Lipids of the thalamus in aged mice (positive-mode reversed-phase LC-MS) [1-329 of 659]

Thalamus was taken from saline-perfused 92-week-old male and female C57BL/6N mice by microdissection. Lipids were extracted into methyl tert-butyl ether and measured by reversed-phase LC-MS with positive electrospray. The thalamus relays sensory and motor signals to the cortex and contains a fair amount of white matter.

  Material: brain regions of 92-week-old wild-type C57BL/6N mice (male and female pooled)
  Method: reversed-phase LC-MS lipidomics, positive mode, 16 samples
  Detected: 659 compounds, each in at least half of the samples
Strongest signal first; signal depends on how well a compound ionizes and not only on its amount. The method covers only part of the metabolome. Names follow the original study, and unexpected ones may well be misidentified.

  PC 16:0_18:1
  PC 16:0_16:0
  PC 16:0_18:0
  PC 16:0_22:6
  SM 18:1;O2/18:0
  PC 18:0_22:6
  PC 18:0_20:4
  PC 18:1_18:1
  PC 16:0_16:1
  PC 18:1_22:6
  SM 42:2;O2
  PC 16:0_18:2
  PC 18:1_20:4
  HexCer 18:1;O2/24:1
  PE 38:6
  SM 18:2;O2/18:0
  PC 14:0_16:0
  PE O-37:1 or PE P-37:0
  PE P-36:1 or PE O-36:2
  PE P-18:1_20:1 or PE O-18:2_20:1
  PE 18:1_18:1
  Cholesterol
  PE P-18:1_16:0 or PE O-18:2_16:0
  PE P-38:4 or PE O-38:5
  PC P-32:0 or PC O-32:1
  PE P-18:1_22:4 or PE O-18:2_22:4
  PC O-34:1 or PC P-34:0
  DG 18:0_20:4
  PC 17:0_18:1
  PC 16:0_20:3
  PC 18:0_20:1
  SM 20:1;O2/18:0
  PC O-32:0
  PC 18:1_20:1
  Cer 18:1;O2/18:0
  PC 18:0_22:4
  PC 16:0_22:4
  PE 36:4
  PE O-18:1_22:4 or PE P-18:0_22:4
  HexCer 18:2;O2/24:1
  GlcCer 18:1;O2/24:1
  SM 18:1;O2/16:0
  PE 18:0_22:4
  SHexCer 18:1;O2/24:1
  PC 18:1_18:2
  DG 18:0_18:1
  HexCer 18:1;O2/22:0
  PC 16:0_17:1
  HexCer 18:1;O2/23:0
  PE P-36:4 or PE O-36:5
  PC 20:1_20:1
  HexCer 18:1;O2/18:0
  DG 16:0_18:1
  SM 18:1;O2/22:0
  PE O-37:2 or PE P-37:1
  PS 18:1_18:1
  GlcCer 42:1;O2
  HexCer 19:1;O2/24:1
  PC 15:0_16:0
  PC 31:1
  PC 20:1_20:4
  Cer 18:2;O2/18:0
  HexCer 18:2;O2/22:0
  PC O-36:3 or PC P-36:2
  LPC 18:1
  PC O-34:0
  HexCer d41:2
  PC 18:0_18:0
  HexCer 18:1;O2/20:0
  PC 42:7
  PC 37:1
  Cer 18:1;O2/24:1
  SM 15:0;O2/21:0
  PS 18:0_22:4
  PC O-38:1 or PC P-38:0
  HexCer 18:1;O2/24:2
  PC 18:1_24:1
  SM 40:2;O2
  CAR 16:0
  PC O-36:2 or PC P-36:1
  LPE 18:1
  PE 18:1_20:1
  PE O-38:6 or PE P-38:5
  LPC 16:0
  PI 36:4
  PE 18:0_20:1
  PE 44:12
  PC 18:1_20:3
  PC 38:3
  PC 22:6_22:6
  SM 18:1;O2/23:0
  PC 20:4_22:6
  PC 37:2
  PE 18:0_22:5
  PC 41:2
  PC 16:0_22:5
  DG 18:1_18:1
  PC 22:0_18:1
  SM 42:1;O2
  SM 42:0;O2
  PC 24:0_18:1
  PE P-18:1_22:1 or PE O-18:2_22:1
  LPE 22:6
  HexCer 18:0;O2/24:1
  SHexCer 18:1;O2/24:1;O
  PC 17:0_20:4
  DG 16:0_20:4
  PE O-34:1
  Cer 20:1;O2/18:0
  PC 36:1
  PE P-18:1_20:2 or PE O-18:2_20:2
  PE P-18:1_20:3 or PE O-18:2_20:3
  SHexCer 18:1;O2/24:0
  HexCer 18:0;O3/21:1;O
  PC 38:2
  HexCer 18:1;O2/26:5
  PI 40:6
  PI 34:0
  PC O-36:1 or PC P-36:0
  PC O-38:3 or PC P-38:2
  PE 18:1_20:3
  HexCer 18:1;O2/25:0
  SHexCer 18:1;O2/24:0;O
  PE 18:1_18:2
  PS 18:0_20:1
  DG 18:1_20:4
  PE O-36:1
  PC 18:0_20:3
  LPE 18:0
  DG 18:0_22:6
  PE 18:0_20:3
  PE P-36:3 or PE O-36:4
  CAR 18:1
  PS 22:6_22:6
  PC 16:0_24:4
  PC 17:1_18:1
  PC O-36:4 or PC P-36:3
  PE O-39:5 or PE P-39:4
  LPE 20:1
  PC 17:0_22:6
  PS 22:4_22:6
  Sphingosine
  PI 38:6
  DG 18:0_20:1
  PE 16:1_18:1
  PC 23:0_18:1
  SM 36:1;O2
  DG 18:2_20:4
  PC 34:0
  DG 16:0_18:0
  PC 20:2_20:4
  PE P-18:1_22:5 or PE O-18:2_22:5
  PC 21:0_18:1
  SM 43:2;O2
  CAR 18:0
  PC 36:4
  SM 40:0;O3
  PC 20:4_20:4
  PE O-40:10 or PE P-40:9
  PC O-34:2 or PC P-34:1
  PC O-38:2 or PC P-38:1
  PE O-38:5 or PE P-38:4
  SM 38:0;O3
  PG 16:0_18:1
  DG 18:1_20:1
  Cer 18:1;O2/23:0
  PC 18:2_20:4
  PE O-42:11
  PC O-38:6
  SM 38:0;O2
  HexCer 18:2;O2/23:0
  PS 40:2
  DG 18:0_20:3
  DG 18:0_22:4
  PC 20:0_20:4
  PC 24:1_20:4
  DG 18:0_18:0
  DG 34:1
  DG 18:0_18:2
  LPC 18:0
  LPE O-18:2
  PE P-16:0_24:4 or PE O-16:1_24:4
  SHexCer 18:1;O2/24:2
  PE 42:7
  PC O-39:7 or PC P-39:6
  PC 18:0_22:5
  PC 16:0_17:0
  PC 18:0_24:4
  SM 34:0;O2
  TG 16:0_17:1_18:1
  TG 16:0_16:0_18:1
  PE P-37:1 or PE O-37:2
  HexCer 18:0;O2/22:0
  SHexCer 18:1;O2/23:0
  PE O-42:9 or PE P-42:8
  PE P-38:0 or PE O-38:1
  PC 16:1_20:4
  PC O-32:1 or PC P-32:0
  PC P-38:6 or PC O-38:7
  SHexCer 18:1;O2/22:0
  PE P-40:1 or PE O-40:2
  HexCer d43:3
  PC 41:5
  LPE O-18:1 or LPE P-18:0
  PC 37:0
  CAR 14:0
  PE P-16:0_16:1
  PE 42:10
  PC 16:1_22:6
  HexCer 18:1;O2/24:0
  TG 16:0_18:0_18:1
  SHexCer 18:1;O2/25:1
  PC 39:2
  TG 50:0
  PS 38:2
  PC 36:5
  PE P-20:0_20:4 or PE O-20:1_20:4
  PC O-38:5
  PE O-40:6 or PE O-40:7
  PI 36:1
  HexCer 18:1;O2/26:1
  PS 38:5
  PE O-33:1 or PE P-33:0
  DG 16:0_16:0
  PE O-40:4
  PE 19:0_18:1
  BMP 22:6_22:6
  HexCer 16:2;O2/24:0
  SM 40:0;O2
  PC 22:0_18:2
  PE P-38:5 or PE O-38:6
  HexCer 18:1;O2/22:1
  PE P-36:2 or PE O-36:3
  PE P-39:2 or PE O-39:3
  PC 42:6
  HexCer 18:0;O2/24:0
  PS 38:3
  PE 16:0_20:3
  PC 35:0
  PE 16:1_20:4
  TG 14:0_16:0_18:0
  PC 22:1_20:4
  PE 16:0_22:5
  PE O-40:9
  PC 40:7
  PE O-22:4 or PE P-22:3
  PE O-42:10
  PE 21:1
  LPC 20:4
  SM 42:0;O3
  LPE 16:0
  PE O-18:2_20:4 or PE P-18:1_20:4
  PS 40:1
  SHexCer 18:1;O2/22:1
  PG 18:2_18:2
  Cer 42:1;O2
  DG 16:0_18:2
  Cer 41:1;O2
  PE 18:1_22:1
  PE 17:0_18:1
  LPC 22:6
  PC 38:1
  PC 22:0_20:4
  PI 38:4
  PE 17:0_20:4
  SM 42:1;O3
  CAR 20:4
  HexCer 18:2;O2/20:0
  PS 44:12
  PC 16:0_22:0
  HexCer 37:0;O3
  PC 18:0_24:6
  PC 36:2
  PC O-30:0
  LPE 20:4
  PC 16:0_18:3
  PC O-36:0
  DG 16:0_22:4
  HexCer d42:3
  TG 16:0_18:1_22:6
  Hex2Cer 18:1;O2/18:0
  PC 43:2
  PE P-18:1_24:1 or PE O-18:2_24:1
  HexCer 18:1;O2/16:0
  PC 58:6
  PC 33:1
  PC 24:0_20:4
  PE 40:6
  HexCer 18:0;O2/24:2
  DG 18:1_24:1
  PC 16:0_24:0
  TG 16:0_18:1_18:1
  DG 18:1_22:1
  Sphingosine 20:1
  SM 44:2;O2
  DG 22:0_18:1
  PE 41:6
  SM 36:2;O3
  DG 20:1_20:4
  PC O-40:7 or PC P-40:6
  PC 35:2
  PE P-40:3 or PE O-40:4
  PC 42:9
  PC 38:5
  PC O-38:4 or PC P-38:3
  PC 18:2_18:2
  PC 42:5
  TG 16:0_16:0_22:6
  PC 44:2
  DG 18:1_18:2
  DG 24:0_18:1
  HexCer 18:2;O2/18:0
  TG 16:0_18:0_22:6
  PE 44:11
  TG 16:0_18:0_20:0
  PE 40:7
  PC 40:3
  PS 42:1
  PS 42:2
  DG 16:0_20:3
  SM 18:2;O2/20:0
  TG 56:7
  Cer 18:2;O2/24:1
  Sphinganine
  Cer 18:2;O2/20:0
  PC 22:1_18:2
  PG 16:0_16:0
  PC 41:6
  HexCer 18:0;O2/23:0

Phosphatidylcholines with palmitate dominate, followed by docosahexaenoate- and arachidonate-containing species typical of neuronal membranes. Myelin-associated sphingolipids such as SM 18:1;O2/18:0 and HexCer 18:1;O2/24:1 also rank among the stronger signals.